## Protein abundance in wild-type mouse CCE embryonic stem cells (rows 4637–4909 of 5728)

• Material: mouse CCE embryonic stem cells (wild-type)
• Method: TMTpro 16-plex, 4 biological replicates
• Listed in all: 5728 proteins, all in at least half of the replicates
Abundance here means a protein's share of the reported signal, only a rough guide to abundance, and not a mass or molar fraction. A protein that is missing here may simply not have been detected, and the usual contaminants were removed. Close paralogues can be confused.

• Kirrel1 Kin of IRRE-like protein 1 [Q80W68]  4.5 ppm
• Pdpr Pyruvate dehydrogenase phosphatase regulatory subunit, mitochondrial [Q7TSQ8]  4.5 ppm
• Slc39a10 Zinc transporter ZIP10 [Q6P5F6]  4.5 ppm
• Arid5b AT-rich interactive domain-containing protein 5B [Q8BM75]  4.5 ppm
• Wrap73 WD repeat-containing protein WRAP73 [Q9JM98]  4.5 ppm
• Rad18 E3 ubiquitin-protein ligase RAD18 [Q9QXK2]  4.5 ppm
• Dcun1d2 DCN1-like protein 2 [Q8BZJ7]  4.5 ppm
• Dgat1 Diacylglycerol O-acyltransferase 1 [Q9Z2A7]  4.5 ppm
• Pea15 Astrocytic phosphoprotein PEA-15 [Q62048]  4.5 ppm
• R3hdm2 R3H domain-containing protein 2 [Q80TM6]  4.5 ppm
• Rhot2 Mitochondrial Rho GTPase 2 [Q8JZN7]  4.5 ppm
• Ireb2 Iron-responsive element-binding protein 2 [Q811J3]  4.5 ppm
• Ing2 Inhibitor of growth protein 2 [Q9ESK4]  4.5 ppm
• Slc39a4 Zinc transporter ZIP4 [Q78IQ7]  4.5 ppm
• Atg2a Autophagy-related protein 2 homolog A [Q6P4T0]  4.5 ppm
• Trappc6b Trafficking protein particle complex subunit 6B [Q9D289]  4.4 ppm
• Yipf4 Protein YIPF4 [Q8C407]  4.4 ppm
• Rps6ka4 Ribosomal protein S6 kinase alpha-4 [Q9Z2B9]  4.4 ppm
• Tex264 Testis-expressed protein 264 homolog [E9Q137]  4.4 ppm
• Zmiz1 Zinc finger MIZ domain-containing protein 1 [Q6P1E1]  4.4 ppm
• Mrpl40 Large ribosomal subunit protein mL40 [Q9Z2Q5]  4.4 ppm
• Ikbip Inhibitor of nuclear factor kappa-B kinase-interacting protein [Q9DBZ1]  4.4 ppm
• Taf5l TAF5-like RNA polymerase II p300/CBP-associated factor-associated factor 65 kDa subunit 5L [Q91WQ5]  4.4 ppm
• Rap2b Ras-related protein Rap-2b [P61226]  4.4 ppm
• Lama1 Laminin subunit alpha-1 [P19137]  4.4 ppm
• Fbh1 F-box DNA helicase 1 [Q8K2I9]  4.4 ppm
• Ube2j1 Ubiquitin-conjugating enzyme E2 J1 [Q9JJZ4]  4.4 ppm
• Gtf2h4 General transcription factor IIH subunit 4 [O70422]  4.4 ppm
• Cds2 Phosphatidate cytidylyltransferase 2 [Q99L43]  4.4 ppm
• Usp38 Ubiquitin carboxyl-terminal hydrolase 38 [Q8BW70]  4.4 ppm
• Fra10ac1 Protein FRA10AC1 homolog [Q8BP78]  4.4 ppm
• Ess2 Splicing factor ESS-2 homolog [O70279]  4.4 ppm
• Epdr1 Mammalian ependymin-related protein 1 [Q99M71]  4.4 ppm
• Tgif1 Homeobox protein TGIF1 [P70284]  4.4 ppm
• Rab27a Ras-related protein Rab-27A [Q9ERI2]  4.3 ppm
• Zgpat Zinc finger CCCH-type with G patch domain-containing protein [Q8VDM1]  4.3 ppm
• Khdc3 KH domain-containing protein 3 [Q9CWU5]  4.3 ppm
• Vwa5a von Willebrand factor A domain-containing protein 5A [Q99KC8]  4.3 ppm
• Tut7 Terminal uridylyltransferase 7 [Q5BLK4]  4.3 ppm
• Pacsin3 Protein kinase C and casein kinase II substrate protein 3 [Q99JB8]  4.3 ppm
• Pikfyve 1-phosphatidylinositol 3-phosphate 5-kinase [Q9Z1T6]  4.3 ppm
• Zscan4c Zinc finger and SCAN domain containing protein 4C [Q80VJ6]  4.3 ppm
• Atp2c1 Calcium-transporting ATPase type 2C member 1 [Q80XR2]  4.3 ppm
• Nme3 Nucleoside diphosphate kinase 3 [Q9WV85]  4.3 ppm
• Setd2 Histone-lysine N-methyltransferase SETD2 [E9Q5F9]  4.3 ppm
• Znf414 Zinc finger protein 414 [Q9DCK4]  4.3 ppm
• Kyat3 Kynurenine--oxoglutarate transaminase 3 [Q71RI9]  4.3 ppm
• Rint1 RAD50-interacting protein 1 [Q8BZ36]  4.3 ppm
• Slc6a9 Sodium- and chloride-dependent glycine transporter 1 [P28571]  4.3 ppm
• Ckap2l Cytoskeleton-associated protein 2-like [Q7TS74]  4.3 ppm
• Mapt Microtubule-associated protein tau [P10637]  4.3 ppm
• Rbm19 Probable RNA-binding protein 19 [Q8R3C6]  4.3 ppm
• Rasip1 Ras-interacting protein 1 [Q3U0S6]  4.3 ppm
• Sap30l Histone deacetylase complex subunit SAP30L [Q5SQF8]  4.3 ppm
• Custos Protein CUSTOS [Q3UY34]  4.3 ppm
• Gpc4 Glypican-4 [P51655]  4.3 ppm
• Igf1r Insulin-like growth factor 1 receptor [Q60751]  4.2 ppm
• Myo6 Unconventional myosin-VI [Q64331]  4.2 ppm
• Emc3 ER membrane protein complex subunit 3 [Q99KI3]  4.2 ppm
• Kdm4a Lysine-specific demethylase 4A [Q8BW72]  4.2 ppm
• Slc20a1 Sodium-dependent phosphate transporter 1 [Q61609]  4.2 ppm
• Alg1 Chitobiosyldiphosphodolichol beta-mannosyltransferase [Q921Q3]  4.2 ppm
• Cyp4f14 Leukotriene-B4 omega-hydroxylase 3 [Q9EP75]  4.2 ppm
• Tsen2 tRNA-splicing endonuclease subunit Sen2 [Q6P7W5]  4.2 ppm
• Dzip3 E3 ubiquitin-protein ligase DZIP3 [Q7TPV2]  4.2 ppm
• Mrgbp MRG/MORF4L-binding protein [Q9DAT2]  4.2 ppm
• Prx Periaxin [O55103]  4.2 ppm
• Dpp7 Dipeptidyl peptidase 2 [Q9ET22]  4.2 ppm
• Akirin2 Akirin-2 [B1AXD8]  4.2 ppm
• Gpkow G-patch domain and KOW motifs-containing protein [Q56A08]  4.2 ppm
• Smurf2 E3 ubiquitin-protein ligase SMURF2 [A2A5Z6]  4.2 ppm
• Vhl von Hippel-Lindau disease tumor suppressor [P40338]  4.2 ppm
• Mtmr6 Phosphatidylinositol-3,5-bisphosphate 3-phosphatase MTMR6 [Q8VE11]  4.2 ppm
• Atg7 Ubiquitin-like modifier-activating enzyme ATG7 [Q9D906]  4.2 ppm
• Abcb8 Mitochondrial potassium channel ATP-binding subunit [Q9CXJ4]  4.2 ppm
• Cyb5r4 Cytochrome b5 reductase 4 [Q3TDX8]  4.2 ppm
• Klhl12 Kelch-like protein 12 [Q8BZM0]  4.2 ppm
• Alg13 UDP-N-acetylglucosamine transferase subunit ALG13 [Q9D8C3]  4.1 ppm
• Malt1 Mucosa-associated lymphoid tissue lymphoma translocation protein 1 homolog [Q2TBA3]  4.1 ppm
• Als2 Alsin [Q920R0]  4.1 ppm
• Mier2 Mesoderm induction early response protein 2 [Q3U3N0]  4.1 ppm
• Chuk Inhibitor of nuclear factor kappa-B kinase subunit alpha [Q60680]  4.1 ppm
• Rufy1 RUN and FYVE domain-containing protein 1 [Q8BIJ7]  4.1 ppm
• Clspn Claspin [Q80YR7]  4.1 ppm
• Pex6 Peroxisomal ATPase PEX6 [Q99LC9]  4.1 ppm
• Ptpmt1 Phosphatidylglycerophosphatase and protein-tyrosine phosphatase 1 [Q66GT5]  4.1 ppm
• Apobec2 C->U-editing enzyme APOBEC-2 [Q9WV35]  4.1 ppm
• Mmrn2 Multimerin-2 [A6H6E2]  4.1 ppm
• Tnfrsf10b Tumor necrosis factor receptor superfamily member 10B [Q9QZM4]  4.1 ppm
• Mcur1 Mitochondrial calcium uniporter regulator 1 [Q9CXD6]  4.1 ppm
• Ccp110 Centriolar coiled-coil protein of 110 kDa [Q7TSH4]  4.1 ppm
• Notch1 Neurogenic locus notch homolog protein 1 [Q01705]  4.1 ppm
• Tomm22 Mitochondrial import receptor subunit TOM22 homolog [Q9CPQ3]  4.1 ppm
• Hint3 Adenosine 5'-monophosphoramidase HINT3 [Q9CPS6]  4.1 ppm
• Exoc7 Exocyst complex component 7 [O35250]  4 ppm
• Fbxo5 F-box only protein 5 [Q7TSG3]  4 ppm
• Trmt10a tRNA methyltransferase 10 homolog A [Q8C1Z8]  4 ppm
• Ddb2 DNA damage-binding protein 2 [Q99J79]  4 ppm
• Xylb Xylulose kinase [Q3TNA1]  4 ppm
• Cdyl Chromodomain Y-like protein [Q9WTK2]  4 ppm
• Chmp4c Charged multivesicular body protein 4c [Q9D7F7]  4 ppm
• Otub2 Ubiquitin thioesterase OTUB2 [Q9CQX0]  4 ppm
• Tmed8 Protein TMED8 [Q3UHI4]  4 ppm
• Cbfa2t2 Protein CBFA2T2 [O70374]  4 ppm
• Zeb1 Zinc finger E-box-binding homeobox 1 [Q64318]  4 ppm
• Tnip1 TNFAIP3-interacting protein 1 [Q9WUU8]  4 ppm
• Dennd2a DENN domain-containing protein 2A [Q8C4S8]  4 ppm
• Lars2 Probable leucine--tRNA ligase, mitochondrial [Q8VDC0]  4 ppm
• Snx30 Sorting nexin-30 [Q8CE50]  4 ppm
• Nr0b1 Nuclear receptor subfamily 0 group B member 1 [Q61066]  4 ppm
• Rabepk Rab9 effector protein with kelch motifs [Q8VCH5]  4 ppm
• Prxl2b Prostamide/prostaglandin F synthase [Q9DB60]  4 ppm
• Ift70a1 Intraflagellar transport protein 70A1 [Q99J38]  3.9 ppm
• Maz Myc-associated zinc finger protein [P56671]  3.9 ppm
• Rmdn3 Regulator of microtubule dynamics protein 3 [Q3UJU9]  3.9 ppm
• Shroom2 Protein Shroom2 [A2ALU4]  3.9 ppm
• Bag5 BAG family molecular chaperone regulator 5 [Q8CI32]  3.9 ppm
• Zfyve26 Zinc finger FYVE domain-containing protein 26 [Q5DU37]  3.9 ppm
• Pex19 Peroxisomal biogenesis factor 19 [Q8VCI5]  3.9 ppm
• Mettl14 N(6)-adenosine-methyltransferase non-catalytic subunit METTL14 [Q3UIK4]  3.9 ppm
• Gatb Glutamyl-tRNA(Gln) amidotransferase subunit B, mitochondrial [Q99JT1]  3.9 ppm
• FRRS1 Ferric-chelate reductase 1 [Q8K385]  3.9 ppm
• Isca2 Iron-sulfur cluster assembly 2 homolog, mitochondrial [Q9DCB8]  3.9 ppm
• Pcolce Procollagen C-endopeptidase enhancer 1 [Q61398]  3.9 ppm
• Pnpo Pyridoxine-5'-phosphate oxidase [Q91XF0]  3.9 ppm
• Bnip2 BCL2/adenovirus E1B 19 kDa protein-interacting protein 2 [O54940]  3.9 ppm
• Cdc42bpg Serine/threonine-protein kinase MRCK gamma [Q80UW5]  3.9 ppm
• Camsap3 Calmodulin-regulated spectrin-associated protein 3 [Q80VC9]  3.9 ppm
• Zzef1 Zinc finger ZZ-type and EF-hand domain-containing protein 1 [Q5SSH7]  3.9 ppm
• Rnf123 E3 ubiquitin-protein ligase RNF123 [Q5XPI3]  3.9 ppm
• P4ha2 Prolyl 4-hydroxylase subunit alpha-2 [Q60716]  3.9 ppm
• Hectd3 E3 ubiquitin-protein ligase HECTD3 [Q3U487]  3.9 ppm
• Clcc1 Chloride channel CLIC-like protein 1 [Q99LI2]  3.9 ppm
• Traf3ip1 TRAF3-interacting protein 1 [Q149C2]  3.9 ppm
• Ogfod3 2-oxoglutarate and iron-dependent oxygenase domain-containing protein 3 [Q9D136]  3.9 ppm
• Mier1 Mesoderm induction early response protein 1 [Q5UAK0]  3.9 ppm
• Riox1 Ribosomal oxygenase 1 [Q9JJF3]  3.8 ppm
• Cdc26 Anaphase-promoting complex subunit CDC26 [Q99JP4]  3.8 ppm
• Pef1 Peflin [Q8BFY6]  3.8 ppm
• Aurkb Aurora kinase B [O70126]  3.8 ppm
• Wrap53 Telomerase Cajal body protein 1 [Q8VC51]  3.8 ppm
• Yeats2 YEATS domain-containing protein 2 [Q3TUF7]  3.8 ppm
• B4galt5 Beta-1,4-galactosyltransferase 5 [Q9JMK0]  3.8 ppm
• Eloa Elongin-A [Q8CB77]  3.8 ppm
• B9d1 B9 domain-containing protein 1 [Q9R1S0]  3.8 ppm
• Tbc1d24 TBC1 domain family member 24 [Q3UUG6]  3.8 ppm
• Snrnp48 U11/U12 small nuclear ribonucleoprotein 48 kDa protein [Q9D361]  3.8 ppm
• Snip1 Smad nuclear-interacting protein 1 [Q8BIZ6]  3.8 ppm
• Tmem38b Trimeric intracellular cation channel type B [Q9DAV9]  3.8 ppm
• Tfdp1 Transcription factor Dp-1 [Q08639]  3.8 ppm
• Eef1akmt4-Ece2 EEF1AKMT4-ECE2 readthrough transcript protein [P0DPD9]  3.8 ppm
• Pdzd11 PDZ domain-containing protein 11 [Q9CZG9]  3.8 ppm
• Khdrbs3 KH domain-containing, RNA-binding, signal transduction-associated protein 3 [Q9R226]  3.8 ppm
• Eci2 Enoyl-CoA delta isomerase 2 [Q9WUR2]  3.8 ppm
• Gemin6 Gem-associated protein 6 [Q9CX53]  3.7 ppm
• Scaf1 Splicing factor, arginine/serine-rich 19 [Q5U4C3]  3.7 ppm
• Caprin2 Caprin-2 [Q05A80]  3.7 ppm
• Zyx Zyxin [Q62523]  3.7 ppm
• Inpp5f Phosphatidylinositide phosphatase SAC2 [Q8CDA1]  3.7 ppm
• Ccdc186 Coiled-coil domain-containing protein 186 [Q8C9S4]  3.7 ppm
• Dlg5 Disks large homolog 5 [E9Q9R9]  3.7 ppm
• Lrch1 Leucine-rich repeat and calponin homology domain-containing protein 1 [P62046]  3.7 ppm
• Hddc2 5'-deoxynucleotidase HDDC2 [Q3SXD3]  3.7 ppm
• Syvn1 E3 ubiquitin-protein ligase synoviolin [Q9DBY1]  3.7 ppm
• Nectin1 Nectin-1 [Q9JKF6]  3.7 ppm
• Endog Endonuclease G, mitochondrial [O08600]  3.7 ppm
• Tdp1 Tyrosyl-DNA phosphodiesterase 1 [Q8BJ37]  3.7 ppm
• Zic3 Zinc finger protein ZIC 3 [Q62521]  3.7 ppm
• Ksr1 Kinase suppressor of Ras 1 [Q61097]  3.7 ppm
• Dgke Diacylglycerol kinase epsilon [Q9R1C6]  3.7 ppm
• Ntan1 Protein N-terminal asparagine amidohydrolase [Q64311]  3.7 ppm
• Tmem39b Transmembrane protein 39B [Q810L4]  3.7 ppm
• Tti2 TELO2-interacting protein 2 [Q8BGV4]  3.7 ppm
• Lrp6 Low-density lipoprotein receptor-related protein 6 [O88572]  3.6 ppm
• Med12 Mediator of RNA polymerase II transcription subunit 12 [A2AGH6]  3.6 ppm
• Ccdc97 Coiled-coil domain-containing protein 97 [Q9DBT3]  3.6 ppm
• Odc1 Ornithine decarboxylase [P00860]  3.6 ppm
• Zdhhc17 Palmitoyltransferase ZDHHC17 [Q80TN5]  3.6 ppm
• Med26 Mediator of RNA polymerase II transcription subunit 26 [Q7TN02]  3.6 ppm
• Nccrp1 F-box only protein 50 [G3X9C2]  3.6 ppm
• Ints14 Integrator complex subunit 14 [Q8R3P6]  3.6 ppm
• Cln5 Bis(monoacylglycero)phosphate synthase CLN5 [Q3UMW8]  3.6 ppm
• Atp9b Probable phospholipid-transporting ATPase IIB [P98195]  3.6 ppm
• Ing3 Inhibitor of growth protein 3 [Q8VEK6]  3.6 ppm
• Cant1 Soluble calcium-activated nucleotidase 1 [Q8VCF1]  3.6 ppm
• Dalrd3 DALR anticodon-binding domain-containing protein 3 [Q6PJN8]  3.6 ppm
• Dcaf12l2 DDB1- and CUL4-associated factor 12-like protein 2 [Q8BGW4]  3.6 ppm
• Rfwd3 E3 ubiquitin-protein ligase RFWD3 [Q8CIK8]  3.6 ppm
• Tp53 Cellular tumor antigen p53 [P02340]  3.5 ppm
• Cox7a2l Cytochrome c oxidase subunit 7A2-like, mitochondrial [Q61387]  3.5 ppm
• Imp4 U3 small nucleolar ribonucleoprotein protein IMP4 [Q8VHZ7]  3.5 ppm
• Ngrn Neugrin [Q99KS2]  3.5 ppm
• Bola1 BolA-like protein 1 [Q9D8S9]  3.5 ppm
• Gcdh Glutaryl-CoA dehydrogenase, mitochondrial [Q60759]  3.5 ppm
• Heatr5a HEAT repeat-containing protein 5A [Q5PRF0]  3.5 ppm
• Cep97 Centrosomal protein of 97 kDa [Q9CZ62]  3.5 ppm
• Fam91a1 Protein FAM91A1 [Q3UVG3]  3.5 ppm
• Cdan1 Codanin-1 [Q8CC12]  3.5 ppm
• Arl6ip4 ADP-ribosylation factor-like protein 6-interacting protein 4 [Q9JM93]  3.5 ppm
• Sncg Gamma-synuclein [Q9Z0F7]  3.5 ppm
• Pycard Apoptosis-associated speck-like protein containing a CARD [Q9EPB4]  3.5 ppm
• Natd1 Protein NATD1 [Q9DBW3]  3.5 ppm
• Tcf3 Transcription factor E2-alpha [P15806]  3.5 ppm
• Rcc1l RCC1-like G exchanging factor-like protein [Q9CYF5]  3.5 ppm
• Hm13 Signal peptide peptidase [Q9D8V0]  3.5 ppm
• Retreg3 Reticulophagy regulator 3 [Q9CQV4]  3.5 ppm
• Rnaseh1 Ribonuclease H1 [O70338]  3.5 ppm
• Gan Gigaxonin [Q8CA72]  3.5 ppm
• Stx6 Syntaxin-6 [Q9JKK1]  3.5 ppm
• Slc12a9 Solute carrier family 12 member 9 [Q99MR3]  3.5 ppm
• Znf451 E3 SUMO-protein ligase ZNF451 [Q8C0P7]  3.5 ppm
• Plxnb1 Plexin-B1 [Q8CJH3]  3.5 ppm
• Deptor DEP domain-containing mTOR-interacting protein [Q570Y9]  3.4 ppm
• Diaph3 Protein diaphanous homolog 3 [Q9Z207]  3.4 ppm
• Ocrl Inositol polyphosphate 5-phosphatase OCRL [Q6NVF0]  3.4 ppm
• Ctnnal1 Alpha-catulin [O88327]  3.4 ppm
• Depdc1b DEP domain-containing protein 1B [Q8BH88]  3.4 ppm
• Abcb6 ATP-binding cassette sub-family B member 6 [Q9DC29]  3.4 ppm
• Ccdc174 Coiled-coil domain-containing protein 174 [Q3U155]  3.4 ppm
• Q6PIU9 Uncharacterized protein FLJ45252 homolog  3.4 ppm
• Spen Msx2-interacting protein [Q62504]  3.4 ppm
• Sigirr Single Ig IL-1-related receptor [Q9JLZ8]  3.4 ppm
• Arhgap21 Rho GTPase-activating protein 21 [Q6DFV3]  3.4 ppm
• Lemd2 LEM domain-containing protein 2 [Q6DVA0]  3.4 ppm
• Dgkz Diacylglycerol kinase zeta [Q80UP3]  3.4 ppm
• Mogs Mannosyl-oligosaccharide glucosidase [Q80UM7]  3.4 ppm
• Birc2 Baculoviral IAP repeat-containing protein 2 [Q62210]  3.4 ppm
• Mmtag2 Multiple myeloma tumor-associated protein 2 homolog [Q99LX5]  3.4 ppm
• Gns N-acetylglucosamine-6-sulfatase [Q8BFR4]  3.4 ppm
• Gba2 Non-lysosomal glucosylceramidase [Q69ZF3]  3.4 ppm
• Terf2ip Telomeric repeat-binding factor 2-interacting protein 1 [Q91VL8]  3.4 ppm
• Pdcl Phosducin-like protein [Q9DBX2]  3.4 ppm
• Uxs1 UDP-glucuronic acid decarboxylase 1 [Q91XL3]  3.4 ppm
• Uprt Uracil phosphoribosyltransferase homolog [B1AVZ0]  3.4 ppm
• Inpp1 Inositol polyphosphate 1-phosphatase [P49442]  3.4 ppm
• Gmeb1 Glucocorticoid modulatory element-binding protein 1 [Q9JL60]  3.3 ppm
• Zfyve1 Zinc finger FYVE domain-containing protein 1 [Q810J8]  3.3 ppm
• Fbxo7 F-box only protein 7 [Q3U7U3]  3.3 ppm
• Gusb Beta-glucuronidase [P12265]  3.3 ppm
• Fkbp6 Inactive peptidyl-prolyl cis-trans isomerase FKBP6 [Q91XW8]  3.3 ppm
• Wdr46 WD repeat-containing protein 46 [Q9Z0H1]  3.3 ppm
• Amotl1 Angiomotin-like protein 1 [Q9D4H4]  3.3 ppm
• Tti1 TELO2-interacting protein 1 homolog [Q91V83]  3.3 ppm
• Ncaph2 Condensin-2 complex subunit H2 [Q8BSP2]  3.3 ppm
• Dcaf5 DDB1- and CUL4-associated factor 5 [Q80T85]  3.3 ppm
• Zcchc2 Zinc finger CCHC domain-containing protein 2 [Q69ZB8]  3.3 ppm
• Adam9 Disintegrin and metalloproteinase domain-containing protein 9 [Q61072]  3.3 ppm
• Ciao2b Cytosolic iron-sulfur assembly component 2B [Q9D187]  3.3 ppm
• Kmt2b Histone-lysine N-methyltransferase 2B [O08550]  3.3 ppm
• Mef2d Myocyte-specific enhancer factor 2D [Q63943]  3.3 ppm
• Pfkfb1 6-phosphofructo-2-kinase/fructose-2,6-bisphosphatase 1 [P70266]  3.3 ppm
• Samd4b Protein Smaug homolog 2 [Q80XS6]  3.3 ppm
• Fmnl1 Formin-like protein 1 [Q9JL26]  3.3 ppm
• N4bp3 NEDD4-binding protein 3 [Q8C7U1]  3.3 ppm
• Dvl3 Segment polarity protein dishevelled homolog DVL-3 [Q61062]  3.3 ppm
• Glb1 Beta-galactosidase [P23780]  3.3 ppm
• Ube4a Ubiquitin conjugation factor E4 A [E9Q735]  3.3 ppm
• Cep164 Centrosomal protein of 164 kDa [Q5DU05]  3.3 ppm
• Phlda3 Pleckstrin homology-like domain family A member 3 [Q9WV95]  3.3 ppm
• Ttc17 Tetratricopeptide repeat protein 17 [E9PVB5]  3.3 ppm
• Islr2 Immunoglobulin superfamily containing leucine-rich repeat protein 2 [Q5RKR3]  3.2 ppm
• Unc79 Protein unc-79 homolog [Q0KK59]  3.2 ppm
• Ube2d1 Ubiquitin-conjugating enzyme E2 D1 [P61080]  3.2 ppm
• Klhl11 Kelch-like protein 11 [Q8CE33]  3.2 ppm
• Cntrl Centriolin [A2AL36]  3.2 ppm
• Irgq Immunity-related GTPase family Q protein [Q8VIM9]  3.2 ppm
• St14 Suppressor of tumorigenicity 14 protein homolog [P56677]  3.2 ppm
• Smpdl3b Acid sphingomyelinase-like phosphodiesterase 3b [P58242]  3.2 ppm
• Fibp Acidic fibroblast growth factor intracellular-binding protein [Q9JI19]  3.2 ppm
• Ccnf Cyclin-F [P51944]  3.2 ppm
• Shroom3 Protein Shroom3 [Q9QXN0]  3.2 ppm
• Esam Endothelial cell-selective adhesion molecule [Q925F2]  3.2 ppm
• Uimc1 BRCA1-A complex subunit RAP80 [Q5U5Q9]  3.2 ppm